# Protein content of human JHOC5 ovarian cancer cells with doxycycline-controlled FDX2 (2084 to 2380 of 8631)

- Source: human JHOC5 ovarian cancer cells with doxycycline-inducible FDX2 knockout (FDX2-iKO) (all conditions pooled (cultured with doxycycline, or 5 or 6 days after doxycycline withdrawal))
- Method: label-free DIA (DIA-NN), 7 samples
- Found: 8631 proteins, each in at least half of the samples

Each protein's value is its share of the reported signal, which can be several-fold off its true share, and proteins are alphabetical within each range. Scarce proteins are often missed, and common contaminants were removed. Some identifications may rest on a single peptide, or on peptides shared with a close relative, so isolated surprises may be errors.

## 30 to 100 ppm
Iron-sulfur clusters transporter ABCB7, mitochondrial (ABCB7); Costars family protein ABRACL (ABRACL); Complex I assembly factor ACAD9, mitochondrial (ACAD9); Peroxisomal acyl-coenzyme A oxidase 1 (ACOX1); AF4/FMR2 family member 1 (AFF1); S-adenosylhomocysteine hydrolase-like protein 1 (AHCYL1); AH receptor-interacting protein (AIP); A-kinase anchor protein 12 (AKAP12); Aldehyde dehydrogenase, mitochondrial (ALDH2); Delta-1-pyrroline-5-carboxylate dehydrogenase, mitochondrial (ALDH4A1); Dolichyl pyrophosphate Glc1Man9GlcNAc2 alpha-1,3-glucosyltransferase (ALG8); AMP deaminase 2 (AMPD2); AP-3 complex subunit delta-1 (AP3D1); Acylamino-acid-releasing enzyme (APEH); Arf-GAP with Rho-GAP domain, ANK repeat and PH domain-containing protein 1 (ARAP1); Rho GTPase-activating protein 1 (ARHGAP1); Armadillo repeat-containing protein 1 (ARMC1); cAMP-regulated phosphoprotein 19 (ARPP19).
Outer mitochondrial transmembrane helix translocase (ATAD1); Ubiquitin-like-conjugating enzyme ATG3 (ATG3); ATP synthase mitochondrial F1 complex assembly factor 1 (ATPAF1); Beta-2-microglobulin (B2M); B-cell receptor-associated protein 29 (BCAP29); Bromodomain-containing protein 4 (BRD4); Transcription factor BTF3 (BTF3); Protein BUD31 homolog (BUD31); Catalase (CAT); Caveolin-1 (CAV1); E3 ubiquitin-protein ligase CBL (CBL); Coiled-coil domain-containing protein 134 (CCDC134); Coiled-coil domain-containing protein 22 (CCDC22); Coiled-coil domain-containing protein 50 (CCDC50); CD109 antigen (CD109); Translation initiation factor eIF2 assembly protein (CDC123); CDK5 regulatory subunit-associated protein 3 (CDK5RAP3); Centrosomal protein of 170 kDa protein B (CEP170B).
Cilia- and flagella-associated protein 20 (CFAP20); Chromodomain-helicase-DNA-binding protein 1-like (CHD1L); Chitinase domain-containing protein 1 (CHID1); Methylosome subunit pICln (CLNS1A); Mitochondrial disaggregase (CLPB); ATP-dependent clpX-like chaperone, mitochondrial (CLPX); Protein canopy homolog 3 (CNPY3); Collagen alpha-1(IV) chain (COL4A1); COP9 signalosome complex subunit 5 (COPS5); COP9 signalosome complex subunit 7a (COPS7A); Cytochrome c oxidase subunit 7A2, mitochondrial (COX7A2); Cleavage and polyadenylation specificity factor subunit 1 (CPSF1); Adapter molecule crk (CRK); Peroxisomal carnitine O-octanoyltransferase (CROT); Cleavage stimulation factor subunit 3 (CSTF3); C-terminal-binding protein 2 (CTBP2); Catenin beta-1 (CTNNB1); CYFIP-related Rac1 interactor A (CYRIA).
Dynactin subunit 3 (DCTN3); DCN1-like protein 5 (DCUN1D5); ATP-dependent RNA helicase DDX24 (DDX24); Sphingolipid delta(4)-desaturase DES1 (DEGS1); Deoxyribose-phosphate aldolase (DERA); Diacylglycerol kinase eta (DGKH); DnaJ homolog subfamily C member 1 (DNAJC1); Mitochondrial import inner membrane translocase subunit TIM14 (DNAJC19); Protein C-mannosyl-transferase DPY19L1 (DPY19L1); Dual specificity protein phosphatase 23 (DUSP23); Cytoplasmic dynein 1 intermediate chain 2 (DYNC1I2); Enoyl-CoA delta isomerase 2 (ECI2); Translation initiation factor eIF2B subunit alpha (EIF2B1); Translation initiation factor eIF2B subunit beta (EIF2B2); Translation initiation factor eIF2B subunit gamma (EIF2B3); Zinc phosphodiesterase ELAC protein 2 (ELAC2); ER membrane protein complex subunit 10 (EMC10); ER membrane protein complex subunit 2 (EMC2).
Echinoderm microtubule-associated protein-like 4 (EML4); Endonuclease G, mitochondrial (ENDOG); Bis(5'-adenosyl)-triphosphatase ENPP4 (ENPP4); Transcription and mRNA export factor ENY2 (ENY2); Band 4.1-like protein 1 (EPB41L1); Epidermal growth factor receptor substrate 15 (EPS15); Extended synaptotagmin-2 (ESYT2); Protein eva-1 homolog A (EVA1A); Exosome complex component CSL4 (EXOSC1); Exosome complex component RRP43 (EXOSC8); Protein NOXP20 (FAM114A1); Protein FAM162A (FAM162A); Pre-mRNA 3'-end-processing factor FIP1 (FIP1L1); FK506-binding protein 15 (FKBP15); Fibronectin type III domain-containing protein 3B (FNDC3B); 1,4-alpha-glucan-branching enzyme (GBE1); Glycine cleavage system H protein, mitochondrial (GCSH); ATPase GET3 (GET3).
Golgi to ER traffic protein 4 homolog (GET4); DNA replication complex GINS protein PSF2 (GINS2); Glia maturation factor beta (GMFB); Dihydroxyacetone phosphate acyltransferase (GNPAT); Glucosamine 6-phosphate N-acetyltransferase (GNPNAT1); Golgin subfamily A member 5 (GOLGA5); Golgi membrane protein 1 (GOLM1); Golgi SNAP receptor complex member 1 (GOSR1); GPI-anchor transamidase component GPAA1 (GPAA1); Phospholipid hydroperoxide glutathione peroxidase GPX4 (GPX4); Gasdermin-E (GSDME); Glutathione S-transferase theta-1 (GSTT1); Holocytochrome c-type synthase (HCCS); Haloacid dehalogenase-like hydrolase domain-containing 5 (HDHD5); Holliday junction recognition protein (HJURP); HLA class I histocompatibility antigen, A alpha chain (HLA-A); Putative HLA class I histocompatibility antigen, alpha chain H (HLA-H); HCLS1-binding protein 3 (HS1BP3).
Heparan sulfate 2-O-sulfotransferase 1 (HS2ST1); Estradiol 17-beta-dehydrogenase 11 (HSD17B11); Hsp70-binding protein 1 (HSPBP1); Intraflagellar transport protein 25 homolog (IFT25); Protein Red (IK); Integrator complex subunit 3 (INTS3); Jupiter microtubule associated homolog 1 (JPT1); Lysine-specific demethylase 2A (KDM2A); Chromosome-associated kinesin KIF4A (KIF4A); Endoribonuclease LACTB2 (LACTB2); Laminin subunit beta-2 (LAMB2); Glutathione S-transferase LANCL1 (LANCL1); La-related protein 4B (LARP4B); LEM domain-containing protein 2 (LEMD2); Galectin-8 (LGALS8); LIM and calponin homology domains-containing protein 1 (LIMCH1); Lysophospholipid acyltransferase 5 (LPCAT3); Acyl-CoA:lysophosphatidylglycerol acyltransferase 1 (LPGAT1).
Luc7-like protein 3 (LUC7L3); Leucine zipper protein 1 (LUZP1); Tyrosine-protein kinase Lyn (LYN); Protein LZIC (LZIC); Melanoma-associated antigen D2 (MAGED2); Protein MAK16 homolog (MAK16); Mini-chromosome maintenance complex-binding protein (MCMBP); Methionine aminopeptidase 1 (METAP1); Mitofusin-2 (MFN2); [F-actin]-monooxygenase MICAL2 (MICAL2); Calcium uptake protein 2, mitochondrial (MICU2); Corrinoid adenosyltransferase MMAB (MMAB); Methylmalonyl-CoA mutase, mitochondrial (MMUT); Motile sperm domain-containing protein 2 (MOSPD2); Mitochondrial pyruvate carrier 2 (MPC2); Mannose-P-dolichol utilization defect 1 protein (MPDU1); rRNA methyltransferase 3, mitochondrial (MRM3); Large ribosomal subunit protein mL42 (MRPL42).
Large ribosomal subunit protein mL54 (MRPL54); Large ribosomal subunit protein mL63 (MRPL57); Small ribosomal subunit protein uS2m (MRPS2); Small ribosomal subunit protein mS26 (MRPS26); Small ribosomal subunit protein uS9m (MRPS9); Methionine-R-sulfoxide reductase B2, mitochondrial (MSRB2); Cytochrome c oxidase subunit 1 (MT-CO1); Metastasis-associated protein MTA1 (MTA1); Metaxin-1 (MTX1); N-alpha-acetyltransferase 50 (NAA50); N-acetyl-D-glucosamine kinase (NAGK); Nucleoporin NDC1 (NDC1); NADH dehydrogenase [ubiquinone] 1 alpha subcomplex assembly factor 3 (NDUFAF3); NADH dehydrogenase [ubiquinone] 1 beta subcomplex subunit 7 (NDUFB7); NADH dehydrogenase [ubiquinone] 1 beta subcomplex subunit 8, mitochondrial (NDUFB8); NADH dehydrogenase [ubiquinone] iron-sulfur protein 4, mitochondrial (NDUFS4); NADH dehydrogenase [ubiquinone] iron-sulfur protein 5 (NDUFS5); E3 ubiquitin-protein ligase NEDD4-like (NEDD4L).
Negative elongation factor A (NELFA); Cysteine desulfurase (NFS1); Na(+)/H(+) exchange regulatory cofactor NHE-RF1 (NHERF1); Notchless protein homolog 1 (NLE1); 60S ribosomal export protein NMD3 (NMD3); Protein numb homolog (NUMB); Nucleoporin NUP188 (NUP188); Nucleoporin Nup43 (NUP43); Dynamin-like GTPase OPA1, mitochondrial (OPA1); Mitochondrial inner membrane protein OXA1L (OXA1L); Prolyl 4-hydroxylase subunit alpha-2 (P4HA2); Poly(A)-specific ribonuclease PARN (PARN); Phosducin-like protein 3 (PDCL3); Pyruvate dehydrogenase phosphatase regulatory subunit, mitochondrial (PDPR); Protein pelota homolog (PELO); Proline-, glutamic acid- and leucine-rich protein 1 (PELP1); Peroxisomal membrane protein PEX14 (PEX14); Glycerol-3-phosphate phosphatase (PGP).
GPI-anchor transamidase (PIGK); PITH domain-containing protein 1 (PITHD1); Serine/threonine-protein kinase N2 (PKN2); Perilipin-2 (PLIN2); Multifunctional procollagen lysine hydroxylase and glycosyltransferase LH3 (PLOD3); Phosphomannomutase 2 (PMM2); DNA-directed RNA polymerase II subunit RPB1 (POLR2A); DNA-directed RNA polymerase II subunit RPB2 (POLR2B); Ribonucleases P/MRP protein subunit POP1 (POP1); Suppressor of SWI4 1 homolog (PPAN); Phosphopantothenate--cysteine ligase (PPCS); Peptidyl-prolyl cis-trans isomerase-like 3 (PPIL3); RelA-associated inhibitor (PPP1R13L); Serine/threonine-protein phosphatase 4 catalytic subunit (PPP4C); Protein kinase C delta type (PRKCD); Proline dehydrogenase 1, mitochondrial (PRODH); Ribose-phosphate pyrophosphokinase 1 (PRPS1); Protein PRRC1 (PRRC1).
Polypyrimidine tract-binding protein 3 (PTBP3); Small ribosomal subunit protein mS39 (PTCD3); Phosphatidylserine synthase 1 (PTDSS1); Inactive tyrosine-protein kinase 7 (PTK7); Peptidyl-tRNA hydrolase 2, mitochondrial (PTRH2); Pumilio homolog 1 (PUM1); Periodic tryptophan protein 2 homolog (PWP2); Glycogen phosphorylase, liver form (PYGL); Ras-related protein Rab-27A (RAB27A); Rab3 GTPase-activating protein non-catalytic subunit (RAB3GAP2); Ras-related protein Rab-4A (RAB4A); Ras-related protein Rab-5A (RAB5A); E3 ubiquitin-protein ligase RAD18 (RAD18); Rap guanine nucleotide exchange factor 3 (RAPGEF3); RNA-binding protein 27 (RBM27); RNA-binding protein 7 (RBM7); Retinol dehydrogenase 14 (RDH14); Oligoribonuclease, mitochondrial (REXO2).
Ras and Rab interactor 1 (RIN1); E3 ubiquitin-protein ligase RNF114 (RNF114); E3 ubiquitin-protein ligase RNF149 (RNF149); E3 ubiquitin-protein ligase RING2 (RNF2); Ribosome production factor 2 homolog (RPF2); Regulation of nuclear pre-mRNA domain-containing protein 1B (RPRD1B); Ras-related GTP-binding protein C (RRAGC); Ribosomal RNA processing protein 1 homolog A (RRP1); Phosphatidylinositol-3-phosphatase SAC1 (SACM1L); U4/U6.U5 tri-snRNP-associated protein 1 (SART1); Serine dehydratase-like (SDSL); Protein transport protein Sec16A (SEC16A); Semaphorin-3C (SEMA3C); Splicing factor, suppressor of white-apricot homolog (SFSWAP); Small glutamine-rich tetratricopeptide repeat-containing protein alpha (SGTA); Superkiller complex protein 8 (SKIC8); Neutral amino acid transporter A (SLC1A4); High affinity copper uptake protein 1 (SLC31A1).
Sodium-dependent phosphate transport protein 2B (SLC34A2); Metal cation symporter ZIP14 (SLC39A14); Mothers against decapentaplegic homolog 3 (SMAD3); SWI/SNF-related matrix-associated actin-dependent regulator of chromatin subfamily E member 1 (SMARCE1); Survival of motor neuron-related-splicing factor 30 (SMNDC1); E3 ubiquitin-protein ligase SMURF1 (SMURF1); Sorting nexin-27 (SNX27); Protein SON (SON); Sorbin and SH3 domain-containing protein 1 (SORBS1); SPRY domain-containing protein 7 (SPRYD7); Signal transducer and activator of transcription 3 (STAT3); Serine/threonine-protein kinase 3 (STK3); Syntaxin-12 (STX12); Syntaxin-binding protein 3 (STXBP3); Inactive C-alpha-formylglycine-generating enzyme 2 (SUMF2); Transforming acidic coiled-coil-containing protein 1 (TACC1); Tax1-binding protein 3 (TAX1BP3); Transducin beta-like protein 2 (TBL2).
Ribosome quality control complex subunit TCF25 (TCF25); Dimethyladenosine transferase 2, mitochondrial (TFB2M); THO complex subunit 3 (THOC3); tRNA (guanine(6)-N(2))-methyltransferase THUMP3 (THUMPD3); Thymocyte nuclear protein 1 (THYN1); Mitochondrial import inner membrane translocase subunit Tim22 (TIMM22); Mitochondrial import inner membrane translocase subunit Tim8 A (TIMM8A); Transmembrane 9 superfamily member 1 (TM9SF1); Transmembrane protein 168 (TMEM168); Transmembrane protein 205 (TMEM205); Transmembrane protein 245 (TMEM245); Transmembrane protein 263 (TMEM263); Transmembrane protein 41B (TMEM41B); TATA element modulatory factor (TMF1); Thioredoxin-related transmembrane protein 4 (TMX4); Tripeptidyl-peptidase 1 (TPP1); Targeting protein for Xklp2 (TPX2); Trafficking protein particle complex subunit 12 (TRAPPC12).
tRNA (guanine(27)-N(2))-dimethyltransferase (TRMT1L); tRNA (uracil-5-)-methyltransferase homolog A (TRMT2A); tRNA (adenine(58)-N(1))-methyltransferase catalytic subunit TRMT61A (TRMT61A); Tetraspanin-6 (TSPAN6); Tubulin gamma-1 chain (TUBG1); Thioredoxin domain-containing protein 17 (TXNDC17); Thioredoxin-like protein 4A (TXNL4A); Ubiquitin-like domain-containing CTD phosphatase 1 (UBLCP1); Ubiquilin-2 (UBQLN2); Uridine-cytidine kinase 2 (UCK2); Ubiquitin-fold modifier-conjugating enzyme 1 (UFC1); Protein unc-13 homolog D (UNC13D); Regulator of nonsense transcripts 2 (UPF2); Ubiquitin carboxyl-terminal hydrolase 15 (USP15); U3 small nucleolar RNA-associated protein 15 homolog (UTP15); Vesicle-associated membrane protein 7 (VAMP7); WASH complex subunit 2C (WASHC2C); WD repeat-containing protein 18 (WDR18).
WD repeat-containing protein 41 (WDR41); WD repeat-containing protein 48 (WDR48); Protein WWC2 (WWC2); Exportin-5 (XPO5); YEATS domain-containing protein 2 (YEATS2); YTH domain-containing family protein 2 (YTHDF2); Zinc finger CCCH domain-containing protein 11A (ZC3H11A); Zinc finger CCCH-type antiviral protein 1 (ZC3HAV1); E3 ubiquitin-protein ligase ZNF598 (ZNF598).